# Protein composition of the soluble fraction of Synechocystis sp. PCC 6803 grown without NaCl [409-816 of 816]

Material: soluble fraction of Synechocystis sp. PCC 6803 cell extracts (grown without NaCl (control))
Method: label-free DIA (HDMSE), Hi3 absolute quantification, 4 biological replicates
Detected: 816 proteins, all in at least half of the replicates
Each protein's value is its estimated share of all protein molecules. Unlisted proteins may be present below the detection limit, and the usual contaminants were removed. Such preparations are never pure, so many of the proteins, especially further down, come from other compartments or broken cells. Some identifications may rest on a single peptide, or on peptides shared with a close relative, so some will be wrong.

| gene name | protein name | abundance (%) |
| --- | --- | --- |
| slr0942 | Aldo/keto reductase slr0942 | 0.033 |
| slr5111 | Uncharacterized protein | 0.033 |
| gatB | Aspartyl/glutamyl-tRNA(Asn/Gln) amidotransferase subunit B | 0.032 |
| slr1541 | Slr1541 protein | 0.032 |
| bioU | (S)-8-amino-7-oxononanoate synthase BioU | 0.032 |
| sll1940 | Sll1940 protein | 0.032 |
| sll1680 | Sll1680 protein | 0.032 |
| sll0069 | Sll0069 protein | 0.031 |
| ureA | Urease subunit gamma | 0.031 |
| pdxH | Pyridoxine/pyridoxamine 5'-phosphate oxidase | 0.031 |
| slr1576 | Slr1576 protein | 0.031 |
| slr1513 | Membrane-associated protein slr1513 | 0.031 |
| rplT | Large ribosomal subunit protein bL20 | 0.031 |
| sll1289 | Sll1289 protein | 0.031 |
| psaA | Photosystem I P700 chlorophyll a apoprotein A1 | 0.031 |
| psb27 | Photosystem II lipoprotein Psb27 | 0.031 |
| slr1409 | WD repeat-containing protein slr1409 | 0.03 |
| ssl0564 | Response regulator like protein | 0.03 |
| hisD | Histidinol dehydrogenase | 0.03 |
| ssr2049 | Protochlorophillide reductase 57 kD subunit | 0.03 |
| sll1641 | Glutamate decarboxylase (EC 4.1.1.15) | 0.03 |
| atpF | ATP synthase subunit b | 0.03 |
| ssl2781 | Ssl2781 protein | 0.029 |
| slr1124 | Phosphoglycerate mutase | 0.029 |
| msrA1 | Peptide methionine sulfoxide reductase MsrA 1 | 0.029 |
| slr2071 | Slr2071 protein | 0.029 |
| slr1619 | Slr1619 protein | 0.029 |
| sll1226 | Hydrogenase large subunit | 0.029 |
| rplQ | Large ribosomal subunit protein bL17 | 0.029 |
| slr2024 | CheY subfamily | 0.028 |
| fabD | Malonyl CoA-acyl carrier protein transacylase | 0.028 |
| gshB | Glutathione synthetase | 0.028 |
| slr0435 | Biotin carboxyl carrier protein of acetyl-CoA carboxylase | 0.028 |
| slr1923 | Slr1923 protein | 0.028 |
| sll0873 | Carboxyaminopropylagmatine decarboxylase | 0.027 |
| dapB | 4-hydroxy-tetrahydrodipicolinate reductase | 0.027 |
| sll0645 | Sll0645 protein | 0.027 |
| sll1118 | UPF0145 protein sll118 | 0.027 |
| slr0398 | Slr0398 protein | 0.027 |
| slr1924 | D-alanyl-D-alanine carboxypeptidase | 0.027 |
| ilvH | Acetolactate synthase small subunit | 0.027 |
| lpxA | Acyl-[acyl-carrier-protein]--UDP-N-acetylglucosamine O-acyltransferase | 0.026 |
| glgA2 | Probable glycogen synthase 2 | 0.026 |
| ddl | D-alanine--D-alanine ligase | 0.026 |
| phaA | Acetyl-CoA acetyltransferase | 0.026 |
| slr1772 | Slr1772 protein | 0.026 |
| purE | N5-carboxyaminoimidazole ribonucleotide mutase | 0.026 |
| cpcL | Photosystem I-associated linker protein CpcL | 0.026 |
| slr1334 | Slr1334 protein | 0.025 |
| sll0136 | Aminopeptidase P | 0.025 |
| slr0581 | Slr0581 protein | 0.025 |
| ssr3402 | Uncharacterized protein ssr3402 | 0.025 |
| slr1166 | Slr1166 protein | 0.025 |
| sll1382 | Ferredoxin | 0.025 |
| sll0830 | Elongation factor G-like protein | 0.025 |
| petA | Cytochrome f | 0.025 |
| sll6017 | Sll6017 protein (Sll6076 protein) | 0.025 |
| sll1841 | Dihydrolipoamide acetyltransferase component of pyruvate dehydrogenase complex (EC 2.3.1.-) | 0.025 |
| slr1773 | Slr1773 protein | 0.024 |
| slr0280 | Slr0280 protein | 0.024 |
| sll0470 | Sll0470 protein | 0.024 |
| rpmA | Large ribosomal subunit protein bL27 | 0.024 |
| sll0227 | Probable peptidyl-prolyl cis-trans isomerase sll0227 | 0.024 |
| nusB | Transcription antitermination protein NusB | 0.024 |
| sll1721 | Pyruvate dehydrogenase E1 component subunit beta (EC 1.2.4.1) | 0.024 |
| slr0201 | Heterodisulfide reductase subunit B | 0.024 |
| sll0726 | Phosphoglucomutase | 0.024 |
| sll1315 | Sll1315 protein | 0.023 |
| fda | Fructose-bisphosphate aldolase class 1 | 0.023 |
| ssl0832 | Ssl0832 protein | 0.023 |
| slr1331 | Processing protease | 0.023 |
| ssl3549 | Ssl3549 protein | 0.023 |
| psbB | Photosystem II CP47 reaction center protein | 0.023 |
| slr1322 | Metalloprotease slr1322 | 0.023 |
| sll1223 | Hydrogenase subunit | 0.023 |
| ccmK4 | Carboxysome shell protein CcmK4 | 0.023 |
| dxr | 1-deoxy-D-xylulose 5-phosphate reductoisomerase | 0.023 |
| slr1205 | Ferredoxin component | 0.023 |
| sll1735 | Uncharacterized protein sll1735 | 0.023 |
| sll0828 | Putative amidase | 0.022 |
| sll1483 | Protein sll1483 | 0.022 |
| ssl3044 | Hydrogenase component | 0.022 |
| infA | Translation initiation factor IF-1 | 0.022 |
| sll0783 | Sll0783 protein | 0.022 |
| slr0326 | Slr0326 protein | 0.022 |
| psbC | Photosystem II CP43 reaction center protein | 0.022 |
| slr0650 | Slr0650 protein | 0.022 |
| slr0535 | Serine proteinase | 0.022 |
| slr1194 | Slr1194 protein | 0.021 |
| sll0103 | Uncharacterized protein sll0103 | 0.021 |
| slr1963 | Orange carotenoid-binding protein | 0.021 |
| sll0854 | Sll0854 protein | 0.021 |
| slr1535 | Slr1535 protein | 0.021 |
| sll0236 | Sll0236 protein | 0.021 |
| sll1613 | Uncharacterized protein sll1613 | 0.021 |
| slr0624 | Slr0624 protein | 0.021 |
| slr1944 | Slr1944 protein | 0.021 |
| nusG | Transcription termination/antitermination protein NusG | 0.021 |
| clpR | Putative ATP-dependent Clp protease proteolytic subunit-like | 0.021 |
| sll0400 | Uncharacterized protein sll0400 | 0.021 |
| ssl2245 | Ssl2245 protein | 0.021 |
| sll1080 | Sll1080 protein | 0.021 |
| slr1557 | Slr1557 protein | 0.021 |
| slr0244 | Slr0244 protein | 0.02 |
| chlP | Geranylgeranyl diphosphate reductase | 0.02 |
| rpmI | Large ribosomal subunit protein bL35 | 0.02 |
| slr1908 | Slr1908 protein | 0.02 |
| slr2089 | Squalene-hopene-cyclase | 0.02 |
| sll1537 | Sll1537 protein | 0.02 |
| ssl1918 | Ssl1918 protein | 0.02 |
| slr2072 | L-threonine dehydratase (EC 4.3.1.19) (Threonine deaminase) | 0.019 |
| aroB | 3-dehydroquinate synthase | 0.019 |
| aroC | Chorismate synthase | 0.019 |
| fumC | Fumarate hydratase class II | 0.019 |
| prfA | Peptide chain release factor 1 | 0.019 |
| sll1027 | NADH-glutamate synthase small subunit | 0.019 |
| ssr2061 | Probable glutaredoxin ssr2061 | 0.019 |
| hisH | Imidazole glycerol phosphate synthase subunit HisH | 0.019 |
| slr2074 | Mannose-6-phosphate isomerase | 0.019 |
| ssr2781 | Ssr2781 protein | 0.019 |
| sll1675 | Sll1675 protein | 0.018 |
| ndhJ | NAD(P)H-quinone oxidoreductase subunit J | 0.018 |
| slr1276 | Slr1276 protein | 0.018 |
| sll0221 | Bacterioferritin comigratory protein | 0.018 |
| sll0167 | Sll0167 protein | 0.018 |
| pyrC | Dihydroorotase | 0.018 |
| sll1054 | Sll1054 protein | 0.018 |
| petC2 | Cytochrome b6-f complex iron-sulfur subunit 2 | 0.018 |
| sll1618 | Sll1618 protein | 0.018 |
| gpmI | 2,3-bisphosphoglycerate-independent phosphoglycerate mutase | 0.018 |
| slr1818 | Slr1818 protein | 0.017 |
| sll0872 | Sll0872 protein | 0.017 |
| slr0695 | Slr0695 protein | 0.017 |
| sll1218 | Ycf39 protein | 0.017 |
| dtd3 | D-aminoacyl-tRNA deacylase | 0.017 |
| slr1368 | Precorrin decarbocylase | 0.017 |
| sll0020 | ATP-dependent Clp protease regulatory subunit | 0.017 |
| futA1 | Iron uptake protein A1 | 0.017 |
| slr2143 | Isopenicillin N epimerase | 0.017 |
| sll0595 | Sll0595 protein | 0.016 |
| sigA | RNA polymerase sigma factor SigA | 0.016 |
| dfa3 | Putative diflavin flavoprotein A 3 | 0.016 |
| hisF | Imidazole glycerol phosphate synthase subunit HisF | 0.016 |
| sll1049 | Sll1049 protein | 0.016 |
| sll1390 | Sll1390 protein | 0.016 |
| leuC | 3-isopropylmalate dehydratase large subunit | 0.016 |
| speB1 | N(1)-aminopropylagmatine ureohydrolase | 0.015 |
| ggpS | Glucosylglycerol-phosphate synthase | 0.015 |
| ycf35 | Ycf35 | 0.015 |
| ssl0294 | UPF0426 protein ssl0294 | 0.015 |
| slr1857 | Glycogen operon protein GlgX | 0.015 |
| sll1213 | GDP-L-fucose synthase (EC 1.1.1.271) (GDP-4-keto-6-deoxy-D-mannose-3,5-epimerase-4-reductase) | 0.015 |
| glyQ | Glycine--tRNA ligase alpha subunit | 0.015 |
| hisA | 1-(5-phosphoribosyl)-5-[(5-phosphoribosylamino)methylideneamino] imidazole-4-carboxamide isomerase | 0.015 |
| slr1784 | Biliverdin reductase | 0.015 |
| psbD | Photosystem II D2 protein | 0.015 |
| slr1796 | Thylakoid membrane protein slr1796 | 0.015 |
| slr0477 | Phosphoribosylglycinamide formyltransferase (EC 2.1.2.2) (5'-phosphoribosylglycinamide transformylase) (GAR transformylase) (GART) | 0.015 |
| deoC | Deoxyribose-phosphate aldolase | 0.015 |
| slr1534 | Putative carboxypeptidase slr1534 | 0.015 |
| slr0537 | Uncharacterized sugar kinase slr0537 | 0.015 |
| sll0023 | Sll0023 protein | 0.014 |
| petJ | Cytochrome c6 | 0.014 |
| slr0709 | RutC family protein slr0709 | 0.014 |
| slr1259 | Slr1259 protein | 0.014 |
| sll0394 | Sll0394 protein | 0.014 |
| slr1208 | Short-chain alcohol dehydrogenase family | 0.014 |
| slr0825 | Slr0825 protein | 0.014 |
| sll0630 | Sll0630 protein | 0.014 |
| slr1196 | Slr1196 protein | 0.014 |
| sll1239 | Sll1239 protein | 0.014 |
| slr2025 | Slr2025 protein | 0.014 |
| psbA2 | Photosystem II protein D1 2 | 0.014 |
| ndhK1 | NAD(P)H-quinone oxidoreductase subunit K 1 | 0.013 |
| slr1391 | Slr1391 protein | 0.013 |
| sll0162 | Sll0162 protein | 0.013 |
| slr1472 | Slr1472 protein | 0.013 |
| sll1370 | GDP-mannose pyrophosphorylase | 0.013 |
| slr0442 | Slr0442 protein | 0.013 |
| clpP3 | Probable ATP-dependent Clp protease proteolytic subunit 3 | 0.013 |
| slr0947 | OmpR subfamily | 0.013 |
| sll1221 | Hydrogenase subunit | 0.013 |
| sll1292 | CheY subfamily | 0.013 |
| slr1435 | PmbA protein | 0.013 |
| adhA | Aldehyde reductase AdhA | 0.013 |
| sll0585 | Sll0585 protein | 0.013 |
| fabZ | 3-hydroxyacyl-[acyl-carrier-protein] dehydratase FabZ | 0.013 |
| slr2101 | Slr2101 protein | 0.013 |
| sll5128 | Uncharacterized protein | 0.013 |
| sll1892 | Sll1892 protein | 0.013 |
| sll1542 | Sll1542 protein | 0.013 |
| slr1260 | Slr1260 protein | 0.012 |
| sll0067 | Glutathione S-transferase | 0.012 |
| slr0288 | Glutamate--ammonia ligase | 0.012 |
| dfa1 | Diflavin flavoprotein A 1 | 0.012 |
| slr1299 | UDP-glucose 6-dehydrogenase (EC 1.1.1.22) | 0.012 |
| arsC | Glutaredoxin arsenate reductase | 0.012 |
| chlI | Magnesium-chelatase subunit ChlI | 0.012 |
| sll1378 | Sll1378 protein | 0.012 |
| slr0380 | Slr0380 protein | 0.012 |
| ssr1765 | UPF0150 protein ssr1765 | 0.011 |
| slr0518 | Arabinofuranosidase | 0.011 |
| kaiC3 | Circadian clock protein KaiC3 | 0.011 |
| sll1640 | Sll1640 protein | 0.011 |
| ileS | Isoleucine--tRNA ligase | 0.011 |
| sll0563 | Sll0563 protein | 0.011 |
| sll1625 | Succinate dehydrogenase iron-sulfur subunit (EC 1.3.5.1) | 0.011 |
| slr0645 | Slr0645 protein | 0.011 |
| crtQ | Zeta-carotene desaturase | 0.01 |
| slr0891 | N-acetylmuramoyl-L-alanine amidase | 0.01 |
| ispE | 4-diphosphocytidyl-2-C-methyl-D-erythritol kinase | 0.01 |
| serS | Serine--tRNA ligase | 0.01 |
| slr0606 | Slr0606 protein | 0.01 |
| gatA | Glutamyl-tRNA(Gln) amidotransferase subunit A | 0.01 |
| sll0553 | Sll0553 protein | 0.01 |
| sll1021 | Flotillin family inner membrane protein sll1021 | 0.01 |
| slr5126 | Uncharacterized protein | 0.0099 |
| slr1353 | Uncharacterized protein slr1353 | 0.0099 |
| sll0816 | Uncharacterized oxidoreductase sll0816 | 0.0099 |
| slr1042 | CheY subfamily | 0.0098 |
| proA2 | Gamma-glutamyl phosphate reductase 2 | 0.0098 |
| gdmH | Guanidine hydrolase | 0.0097 |
| slr0937 | Slr0937 protein | 0.0096 |
| ftsZ | Cell division protein FtsZ | 0.0095 |
| slr6101 | Slr6101 protein | 0.0094 |
| ispF | 2-C-methyl-D-erythritol 2,4-cyclodiphosphate synthase | 0.0094 |
| slr0863 | Metalloprotease slr0863 | 0.0092 |
| slr0651 | Slr0651 protein | 0.0092 |
| slr2041 | Cell division response regulator DivK | 0.0092 |
| hisZ | ATP phosphoribosyltransferase regulatory subunit | 0.0091 |
| slr2032 | Ycf23 protein | 0.0091 |
| sll0471 | Sll0471 protein | 0.009 |
| slr1628 | Slr1628 protein | 0.0088 |
| slr1609 | Long-chain-fatty-acid CoA ligase | 0.0088 |
| metG | Methionine--tRNA ligase | 0.0087 |
| sll1127 | 1,4-dihydroxy-2-naphthoyl-CoA synthase (DHNA-CoA synthase) (EC 4.1.3.36) | 0.0087 |
| slr0698 | Slr0698 protein | 0.0086 |
| sll1233 | Sll1233 protein | 0.0086 |
| slr0596 | Creatinine amidohydrolase (EC 3.5.2.10) | 0.0086 |
| hhoA | Putative serine protease HhoA | 0.0086 |
| slr1826 | Slr1826 protein | 0.0085 |
| slr2123 | D-isomer specific 2-hydroxyacid dehydrogenase family | 0.0084 |
| gmhA | Phosphoheptose isomerase | 0.0084 |
| slr0315 | Slr0315 protein | 0.0084 |
| cysC | Probable adenylyl-sulfate kinase | 0.0084 |
| slr1263 | Slr1263 protein | 0.0083 |
| slr1861 | Slr1861 protein | 0.0083 |
| slr0237 | Glycogen operon protein GlgX | 0.0083 |
| sll0842 | Neopullulanase | 0.0082 |
| pyrR | Bifunctional protein PyrR | 0.0082 |
| sll1532 | Sll1532 protein | 0.0082 |
| sll0756 | Sll0756 protein | 0.0082 |
| topA | DNA topoisomerase 1 | 0.0082 |
| slr1800 | Slr1800 protein | 0.008 |
| ssr0102 | Ycf40 protein | 0.0079 |
| clpP1 | ATP-dependent Clp protease proteolytic subunit 1 | 0.0078 |
| sll0008 | Sll0008 protein | 0.0078 |
| glgA1 | Glycogen synthase 1 | 0.0078 |
| pyrC' | Probable dihydroorotase-like protein | 0.0078 |
| sll1224 | Hydrogenase small subunit | 0.0077 |
| slr1362 | Slr1362 protein | 0.0077 |
| sll1461 | Sll1461 protein | 0.0077 |
| slr1315 | Slr1315 protein | 0.0076 |
| sll1757 | Sll1757 protein | 0.0075 |
| anmK | Anhydro-N-acetylmuramic acid kinase | 0.0074 |
| slr7094 | Slr7094 protein | 0.0073 |
| sll1862 | Sll1862 protein | 0.0073 |
| slr1533 | Slr1533 protein | 0.0073 |
| slr1962 | Slr1962 protein | 0.0073 |
| slr1044 | Methyl-accepting chemotaxis protein | 0.0073 |
| glmS | Glutamine--fructose-6-phosphate aminotransferase [isomerizing] | 0.0072 |
| sll1064 | Sll1064 protein | 0.0071 |
| ssr1114 | Ssr1114 protein | 0.007 |
| gcvP | Glycine dehydrogenase (decarboxylating) | 0.0068 |
| dnaK1 | Chaperone protein dnaK1 | 0.0067 |
| slr0836 | dTDP-glucose 4,6-dehydratase (EC 4.2.1.46) | 0.0067 |
| sll1652 | Sll1652 protein | 0.0067 |
| ssl5113 | Uncharacterized protein | 0.0067 |
| sll0931 | Sll0931 protein | 0.0066 |
| kaiB1 | Circadian clock oscillator protein KaiB1 | 0.0066 |
| slr1740 | Extracellular solute-binding protein | 0.0066 |
| cphB | Cyanophycinase | 0.0066 |
| slr1173 | Slr1173 protein | 0.0066 |
| pds | Phytoene dehydrogenase | 0.0065 |
| slr2048 | Slr2048 protein | 0.0065 |
| sll0244 | UDP-glucose 4-epimerase (EC 5.1.3.2) | 0.0064 |
| slr1590 | Slr1590 protein | 0.0064 |
| ftsH2 | ATP-dependent zinc metalloprotease FtsH 2 | 0.0064 |
| ackA | Acetate kinase | 0.0063 |
| sll5033 | Sll5033 protein | 0.0062 |
| ssr1527 | Ssr1527 protein | 0.0062 |
| gloA | Probable lactoylglutathione lyase | 0.0062 |
| sll1628 | Sll1628 protein | 0.0061 |
| slr1932 | Slr1932 protein | 0.0061 |
| slr0145 | Slr0145 protein | 0.0061 |
| secE | Protein translocase subunit SecE | 0.0061 |
| slr1287 | Slr1287 protein | 0.006 |
| slr1648 | Dioxygenase (EC 1.13.11.-) | 0.006 |
| slr1670 | Slr1670 protein | 0.006 |
| thrS | Threonine--tRNA ligase | 0.0059 |
| slr8030 | Slr8030 protein | 0.0059 |
| mscL | Large-conductance mechanosensitive channel | 0.0059 |
| sll0887 | Sll0887 protein | 0.0059 |
| slr0443 | Slr0443 protein | 0.0058 |
| sll0222 | Alkaline phosphatase | 0.0058 |
| slr0876 | Slr0876 protein | 0.0057 |
| raf1 | RuBisCO accumulation factor 1 | 0.0057 |
| sll1773 | Putative quercetin 2,3-dioxygenase sll1773 | 0.0056 |
| slr0984 | CDP-glucose-4,6-dehydratase | 0.0056 |
| glpD | Glycerol-3-phosphate dehydrogenase | 0.0055 |
| slr1815 | Slr1815 protein | 0.0055 |
| sll1536 | Molybdopterin biosynthesis MoeB protein | 0.0055 |
| acsF1 | Magnesium-protoporphyrin IX monomethyl ester [oxidative] cyclase 1 | 0.0054 |
| sll1053 | Sll1053 protein | 0.0054 |
| slr1277 | General secretion pathway protein D | 0.0053 |
| hisG | ATP phosphoribosyltransferase | 0.0053 |
| psbP | CyanoP | 0.0053 |
| ssr3304 | Ssr3304 protein | 0.0052 |
| slr0580 | Slr0580 protein | 0.0052 |
| sll1507 | Sll1507 protein | 0.0052 |
| sll0761 | Sll0761 protein | 0.0051 |
| slr1270 | Slr1270 protein | 0.005 |
| gloB | Hydroxyacylglutathione hydrolase | 0.005 |
| slr0912 | Slr0912 protein | 0.0049 |
| sll1533 | Twitching mobility protein | 0.0049 |
| ppsA | Phosphoenolpyruvate synthase | 0.0049 |
| slr1128 | Uncharacterized protein slr1128 | 0.0049 |
| kaiB3 | Circadian clock protein KaiB3 | 0.0049 |
| sll1308 | Sll1308 protein | 0.0048 |
| fabH | Beta-ketoacyl-[acyl-carrier-protein] synthase III | 0.0048 |
| slr0602 | Slr0602 protein | 0.0047 |
| slr0191 | Amidase enhancer | 0.0047 |
| slr1624 | Slr1624 protein | 0.0046 |
| slr0493 | Phosphomannose isomerase | 0.0046 |
| glpK | Glycerol kinase | 0.0046 |
| nadC | Probable nicotinate-nucleotide pyrophosphorylase [carboxylating] | 0.0046 |
| slr0112 | Slr0112 protein | 0.0046 |
| comB | Probable 2-phosphosulfolactate phosphatase | 0.0045 |
| slr0031 | Slr0031 protein | 0.0045 |
| slr0569 | Slr0569 protein | 0.0044 |
| slr0967 | Slr0967 protein | 0.0043 |
| slr0699 | Slr0699 protein | 0.0043 |
| ndhN | NAD(P)H-quinone oxidoreductase subunit N | 0.0043 |
| sll0208 | Aldehyde decarbonylase | 0.0042 |
| slr0051 | Carbonic anhydrase | 0.0042 |
| sll0606 | Sll0606 protein | 0.0041 |
| slr0516 | Uncharacterized protein slr0516 | 0.004 |
| dnaN | Beta sliding clamp | 0.0039 |
| murA | UDP-N-acetylglucosamine 1-carboxyvinyltransferase | 0.0039 |
| sll1459 | Putative 5'-nucleotidase alr3139 | 0.0039 |
| sll0381 | Sll0381 protein | 0.0039 |
| suhB | Inositol-1-monophosphatase | 0.0038 |
| rnj | Ribonuclease J | 0.0038 |
| ycf48 | Photosystem II assembly lipoprotein Ycf48 | 0.0037 |
| slr0619 | Slr0619 protein | 0.0037 |
| slr1407 | Slr1407 protein | 0.0037 |
| ssl7038 | Ssl7038 protein | 0.0036 |
| slr0387 | Cysteine desulfurase IscS (EC 2.8.1.7) | 0.0036 |
| thiO/thiG | Bifunctional protein ThiO/ThiG | 0.0035 |
| narB | Nitrate reductase | 0.0035 |
| sll0938 | Aspartate transaminase | 0.0035 |
| sll0680 | Phosphate-binding protein | 0.0035 |
| slr1043 | Slr1043 protein | 0.0034 |
| sll0740 | Sll0740 protein | 0.0034 |
| thf1 | Protein Thf1 | 0.0033 |
| sll1222 | Sll1222 protein | 0.0032 |
| ispG | 4-hydroxy-3-methylbut-2-en-1-yl diphosphate synthase (ferredoxin) | 0.003 |
| ftsY | Signal recognition particle receptor FtsY | 0.0029 |
| sll1220 | Potential NAD-reducing hydrogenase subunit | 0.0029 |
| pyrB | Aspartate carbamoyltransferase catalytic subunit | 0.0029 |
| sll1538 | Beta-glucosidase | 0.0029 |
| slr0890 | Slr0890 protein | 0.0028 |
| mtnA | Methylthioribose-1-phosphate isomerase | 0.0027 |
| slr0731 | Slr0731 protein | 0.0027 |
| slr1274 | Membrane protein | 0.0026 |
| sll0309 | Sll0309 protein | 0.0026 |
| speA1 | Biosynthetic arginine decarboxylase 1 | 0.0026 |
| glyS | Glycine--tRNA ligase beta subunit | 0.0026 |
| ubiX | Flavin prenyltransferase UbiX | 0.0026 |
| slr2018 | Slr2018 protein | 0.0025 |
| sbpA | Sulfate-binding protein | 0.0024 |
| rplJ | Large ribosomal subunit protein uL10 | 0.0024 |
| slr1301 | Slr1301 protein | 0.0023 |
| slr0502 | CobW protein | 0.0023 |
| sll0404 | Glycolate oxidase subunit GlcD | 0.0023 |
| slr1933 | dTDP-4-dehydrorhamnose 3,5-epimerase (EC 5.1.3.13) (Thymidine diphospho-4-keto-rhamnose 3,5-epimerase) | 0.0022 |
| sll0245 | Ribosome-binding ATPase YchF | 0.0022 |
| slr0809 | dTDP-glucose 4-6-dehydratase | 0.0021 |
| sll6055 | Sll6055 protein | 0.0021 |
| hhoB | Putative serine protease HhoB | 0.0021 |
| sll1545 | Glutathione S-transferase | 0.0021 |
| ssr2047 | Ssr2047 protein | 0.002 |
| sll1900 | Acetyltransferase | 0.002 |
| cpcF | Phycocyanin alpha phycocyanobilin lyase CpcF | 0.002 |
| slr0646 | Penicillin-binding protein 4 | 0.0019 |
| slr6042 | Slr6042 protein | 0.0019 |
| dnaK3 | Chaperone protein dnaK3 | 0.0018 |
| minE | Putative cell division topological specificity factor | 0.0018 |
| slr0552 | Slr0552 protein | 0.0017 |
| hom | Homoserine dehydrogenase | 0.0017 |
| sll1546 | Exopolyphosphatase | 0.0017 |
| slr0816 | Slr0816 protein | 0.0017 |
| rplS | Large ribosomal subunit protein bL19 | 0.0017 |
| ssl8008 | Ssl8008 protein | 0.0014 |
| slr1444 | Slr1444 protein | 0.0013 |
| slr1658 | Slr1658 protein | 0.0012 |
| rimO | Ribosomal protein uS12 methylthiotransferase RimO | 0.0011 |
| slr0192 | Slr0192 protein | 0.00093 |